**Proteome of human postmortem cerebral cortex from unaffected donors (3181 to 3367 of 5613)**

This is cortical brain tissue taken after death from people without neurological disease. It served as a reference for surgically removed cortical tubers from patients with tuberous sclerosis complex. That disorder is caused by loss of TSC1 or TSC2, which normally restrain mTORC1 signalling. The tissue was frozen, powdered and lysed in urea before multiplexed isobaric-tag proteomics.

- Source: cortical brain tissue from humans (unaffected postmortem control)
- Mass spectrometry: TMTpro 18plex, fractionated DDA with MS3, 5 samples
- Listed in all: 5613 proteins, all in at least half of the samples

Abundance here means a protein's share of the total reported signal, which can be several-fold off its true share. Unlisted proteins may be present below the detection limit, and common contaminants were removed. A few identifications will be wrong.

rank,gene_name,accession,amount (ppm)
3181,BPGM,P07738,18
3182,CCDC136,Q96JN2,18
3183,THUMPD1,Q9NXG2,18
3184,PTRHD1,Q6GMV3,18
3185,PLBD2,Q8NHP8,18
3186,NCSTN,Q92542,18
3187,IGHV4-38-2/IGHV4-30-4/IGHV4-61/…,P0DP08,18
3188,LACTB2,Q53H82,18
3189,LSM14A,Q8ND56,18
3190,NUDT11,Q96G61,18
3191,ATG16L1,Q676U5,18
3192,CCDC177,Q9NQR7,18
3193,REEP1,Q9H902,18
3194,WDFY1,Q8IWB7,18
3195,GNS,P15586,18
3196,PAPSS1,O43252,18
3197,F8A1,P23610,18
3198,ARL6,Q9H0F7,18
3199,PRKAG1,P54619,18
3200,FERRY3,Q9NQ89,18
3201,CISD3,P0C7P0,18
3202,SNU13,P55769,18
3203,COL11A1,P12107,18
3204,RUFY2,Q8WXA3,18
3205,NUDT14,O95848,18
3206,PPP6R3,Q5H9R7,18
3207,ABCB7,O75027,18
3208,ACTL6B,O94805,18
3209,ZC3H15,Q8WU90,18
3210,ITM2B,Q9Y287,18
3211,TMEM35A,Q53FP2,18
3212,FHIP2A,Q5W0V3,18
3213,GOPC,Q9HD26,18
3214,CLPP,Q16740,18
3215,NLGN4X/NLGN4Y,Q8N0W4,18
3216,CLIP3,Q96DZ5,18
3217,SNRPA1,P09661,18
3218,MCRIP1,C9JLW8,18
3219,NUP214,P35658,18
3220,KIAA1549,Q9HCM3,18
3221,MLYCD,O95822,18
3222,ACSS2,Q9NR19,18
3223,SMARCA2,P51531,18
3224,VPS26C,O14972,18
3225,UBE2H,P62256,18
3226,NUCB2,P80303,18
3227,PPOX,P50336,18
3228,VPS13D,Q5THJ4,18
3229,SLC39A12,Q504Y0,18
3230,TCEAL5,Q5H9L2,18
3231,PRUNE1,Q86TP1,18
3232,CARS2,Q9HA77,18
3233,GBP1,P32455,18
3234,ITCH,Q96J02,18
3235,CTTNBP2,Q8WZ74,18
3236,CNTN3,Q9P232,18
3237,RBM39,Q14498,18
3238,JMJD7,P0C870,18
3239,DMAC2L,Q99766,18
3240,EPHA5,P54756,18
3241,PRICKLE2,Q7Z3G6,18
3242,PRDX4,Q13162,18
3243,VPS28,Q9UK41,18
3244,MRPS27,Q92552,18
3245,RALB,P11234,18
3246,B4GAT1,O43505,17
3247,FXYD1,O00168,17
3248,SDF2,Q99470,17
3249,TTC9,Q92623,17
3250,TAB1,Q15750,17
3251,HOPX,Q9BPY8,17
3252,BPI/MTHFSD,P17213,17
3253,HSPBP1,Q9NZL4,17
3254,GRM7,Q14831,17
3255,DOP1B,Q9Y3R5,17
3256,HPR,P00739,17
3257,FAM241B,Q96D05,17
3258,KIFBP,Q96EK5,17
3259,TMTC3,Q6ZXV5,17
3260,CENPV,Q7Z7K6,17
3261,EPB42,P16452,17
3262,CHM,P24386,17
3263,CCDC90B,Q9GZT6,17
3264,RAD50,Q92878,17
3265,MRPL39,Q9NYK5,17
3266,CD46,P15529,17
3267,FBXL18,Q96ME1,17
3268,LSM12,Q3MHD2,17
3269,FHL2,Q14192,17
3270,PDE1B,Q01064,17
3271,PPP2R2C,Q9Y2T4,17
3272,CCDC25,Q86WR0,17
3273,SRPRB,Q9Y5M8,17
3274,MICU3,Q86XE3,17
3275,SLC2A5,P22732,17
3276,PIK3R2,O00459,17
3277,SCLT1,Q96NL6,17
3278,SPCS2,Q15005,17
3279,MRPS31,Q92665,17
3280,AGAP1,Q9UPQ3,17
3281,SRP68,Q9UHB9,17
3282,STAT5B/STAT5A,P51692,17
3283,UBE3C,Q15386,17
3284,EFNB2,P52799,17
3285,LUZP2,Q86TE4,17
3286,GORASP2,Q9H8Y8,17
3287,MRPL11,Q9Y3B7,17
3288,SELENOF,O60613,17
3289,MVB12B,Q9H7P6,17
3290,WASF2,Q9Y6W5,17
3291,HID1,Q8IV36,17
3292,CHCHD2/CHCHD2P9,Q9Y6H1,17
3293,ASL,P04424,17
3294,ZMPSTE24,O75844,17
3295,ZFYVE21,Q9BQ24,17
3296,AAMDC,Q9H7C9,17
3297,ERAL1,O75616,17
3298,TAPT1,Q6NXT6,17
3299,MIX23,Q4VC31,17
3300,PIR,O00625,17
3301,SERINC3,Q13530,17
3302,CCDC92,Q53HC0,17
3303,CYTH1,Q15438,17
3304,ANP32E,Q9BTT0,17
3305,MKKS,Q9HB66,17
3306,SNRPG/SNRPGP15,P62308,17
3307,YARS2,Q9Y2Z4,17
3308,ALPL,P05186,17
3309,TECPR2,O15040,17
3310,THBS1,P07996,17
3311,STX5,Q13190,17
3312,KIAA1191,Q96A73,17
3313,IGKV4-1,P06312,17
3314,SYNJ2BP,P57105,17
3315,METTL26,Q96S19,17
3316,MOB2,Q70IA6,16
3317,PALLD,Q8WX93,16
3318,HOMER2,Q9NSB8,16
3319,NUFIP2,Q7Z417,16
3320,UBE2F,Q969M7,16
3321,GRID1,Q9ULK0,16
3322,GAMT,Q14353,16
3323,WDR11,Q9BZH6,16
3324,DUT,P33316,16
3325,HSPA12B,Q96MM6,16
3326,TRAPPC2L,Q9UL33,16
3327,ANKRD28,O15084,16
3328,ETHE1,O95571,16
3329,PPFIA1,Q13136,16
3330,SETD3,Q86TU7,16
3331,RBBP4,Q09028,16
3332,SLC30A3,Q99726,16
3333,PHLDB1,Q86UU1,16
3334,CMC4,P56277,16
3335,RP2,O75695,16
3336,FGF1,P05230,16
3337,LSM8,O95777,16
3338,NISCH,Q9Y2I1,16
3339,BAG5,Q9UL15,16
3340,CRACD,Q6ZU35,16
3341,SSRP1,Q08945,16
3342,JUP,P14923,16
3343,TBCEL,Q5QJ74,16
3344,CSNK1A1,P48729,16
3345,ADA,P00813,16
3346,UQCC1,Q9NVA1,16
3347,VWF,P04275,16
3348,SIRT3,Q9NTG7,16
3349,CASTOR2,A6NHX0,16
3350,FAM81A,Q8TBF8,16
3351,MT-CO1,P00395,16
3352,LSM7,Q9UK45,16
3353,PCNA,P12004,16
3354,TEX2,Q8IWB9,16
3355,IGHV3-30-5/IGHV3-30/IGHV3-23,P0DP03,16
3356,RGS12,O14924,16
3357,NUDT16,Q96DE0,16
3358,RPS27/RPS27L,P42677,16
3359,NAA50,Q9GZZ1,16
3360,CMC1,Q7Z7K0,16
3361,PPP2CB,P62714,16
3362,EGFR,P00533,16
3363,ARFGAP2,Q8N6H7,16
3364,PLSCR4,Q9NRQ2,16
3365,PTPN5,P54829,16
3366,SLC7A11,Q9UPY5,16
3367,UROD,P06132,16